# Mdk – Midkine in Mus musculus

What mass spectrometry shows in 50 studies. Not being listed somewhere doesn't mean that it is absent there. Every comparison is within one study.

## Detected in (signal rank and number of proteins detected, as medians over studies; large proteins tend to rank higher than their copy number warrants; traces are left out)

- embryonic cerebral cortex [no. 330 of 5300 (1 study)]
- somites [no. 900 of 7500 (1 study)]
- anterior presomitic mesoderm [no. 980 of 7500 (1 study)]
- posterior presomitic mesoderm [no. 1000 of 7400 (1 study)]
- cortical cultures [no. 400 of 1100 (1 study)]
- head [no. 950 of 5800 (1 study)]
- cochlea [no. 560 of 1500 (1 study)]
- cardiac outflow tract [no. 1300 of 6200 (1 study)]
- neocortex [no. 1400 of 5100 (1 study)]
- cerebrospinal fluid [no. 1300 of 2200 (1 study)]
- lens [no. 1600 of 3100 (2 studies, 1300 to 1900)]
- embryo [no. 2200 of 5700 (1 study)]
- cortical neurons [no. 2500 of 6000 (3 studies, 1500 to 2800)]
- retinal progenitor cells [no. 2800 of 4700 (1 study)]
- embryo head [no. 3600 of 7400 (1 study)]
- thoracic aorta [no. 4000 of 7900 (1 study)]
- kidney [no. 3900 of 7500 (2 studies)]
- embryonic stem cells [no. 3700 of 5700 (7 studies, 1500 to 5200)]
- testis [no. 4600 of 8400 (3 studies, 2800 to 5100)]
- CGR8 cells [no. 4000 of 6000 (1 study)]
- brain [no. 4700 of 7800 (3 studies, 2900 to 5700)]
- dorsal root ganglion [no. 5100 of 8800 (2 studies, 4900 to 5300)]
- hippocampal neurons [no. 4900 of 8000 (1 study)]
- cerebral cortex [no. 4500 of 6800 (1 study)]
- liver [no. 6000 of 11000 (1 study)]

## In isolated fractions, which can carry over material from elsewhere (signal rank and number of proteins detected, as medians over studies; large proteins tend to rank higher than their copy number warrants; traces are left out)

- heart, amyloid fibrils [no. 11 of 310 (1 study)]
- forebrain, ribosome-enriched fraction [no. 100 of 400 (1 study)]
- embryonic tissues, ribosomes [no. 130 of 570 (1 study)]
- early differentiated embryonic stem cells, chromatin [no. 560 of 4200 (1 study)]

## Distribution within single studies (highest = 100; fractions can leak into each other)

- fractions of neural stem cells: cytosol 100, whole 58, nucleus 38

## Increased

- day 15 vs day 13, in amniotic fluid of mouse fetuses: 2.9× (n=3)
- neonatal vs normal-hearing adult, in cochleae of male BALB/c mice vs cochleae of adult male BALB/c mice: quantified only in Neonate (n=3)
- 96 h vs 0 h, in mouse embryonic stem cell-derived gastruloids: quantified only in 96 h (n=3)
- 120 h vs 0 h, in mouse embryonic stem cell-derived gastruloids: quantified only in 120 h (n=3)
- liver-specific Uox knockout vs control, in kidney of mice with hepatocyte-specific Uox deletion and control mice: 2.5× (n=6)
- bleomycin (21 days) vs PBS, in wild type, in lung of adult C57BL/6J mice: 2.6× (n=3)
- tirapazamine-resistant subline (kept in 5 µM tirapazamine) vs parental line, in mouse MH22a hepatoma cells: 1.5× (n=3)
- Pkp2 conditional knockout vs control, in right ventricle of mice: 1.7× (n=5)
- round spermatids vs late diplotene spermatocytes, in sorted male germ cells from mouse testis: 2.9× (n=3)
- spared nerve injury vs sham surgery, 14 days after, in sciatic nerve of 4-week-old male mice: 1.6× (n=6)
- zygotene vs leptotene spermatocytes, in sorted male germ cells from mouse testis: quantified only in Zygotene (n=3)
- smooth muscle-specific LRP1 knockout vs wild type, in superior mesenteric artery of 14-week-old mice: quantified only in LRP1 knockout (n=4)

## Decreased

- day 17 vs day 15, in amniotic fluid of mouse fetuses: 17× (n=3)
- 4 weeks vs 1 week of age, in brain of C57BL/6J mice: 2.6× (n=9)
- day 3 vs day 0 of reprogramming, CYLD-deficient, in mouse embryonic fibroblasts and early iPSC colonies during reprogramming with Yamanaka factors: quantified only in KO day 0 (n=3)
- 4 weeks vs 1 week of age, in kidney of C57BL/6J mice: 4.2× (n=10)
- postnatal day 30 vs postnatal day 1, wild type, in whole lenses of postnatal day 30 C57BL/6J mice vs whole lenses of postnatal day 1 C57BL/6J mice: 2.4× (n=3)
- Adh5 knockout vs wild type, both bleomycin-treated, in lung of adult C57BL/6J mice: 1.4× (n=3)
- E15.5 vs E14, in neocortex lysate of CD-1 mice: 2.5× (n=3)
- P0 vs E17, in neocortex lysate of CD-1 mice: 2.3× (n=3)
- early diplotene vs late pachytene spermatocytes, in sorted male germ cells from mouse testis: 2.3× (n=3)

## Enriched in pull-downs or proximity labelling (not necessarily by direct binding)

- flow-sorted mitotic chromosomes vs mitotic lysate pellet, in mitotic lysate pellet of metaphase-arrested mouse E14Tg2a embryonic stem cells: 6.2× (n=3)
- EU-labelled vs no-EU control, 6 h of NANOG degradation, in EU-RNA click-chemistry pull-downs from mouse embryonic stem cells: quantified only in EU 6 h (n=3)

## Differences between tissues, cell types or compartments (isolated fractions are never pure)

- nucleus vs whole cell input, in mouse neural stem cells: 1.5× lower (n=4)
- nucleus vs cytosol, in mouse neural stem cells: 2.7× lower (n=4)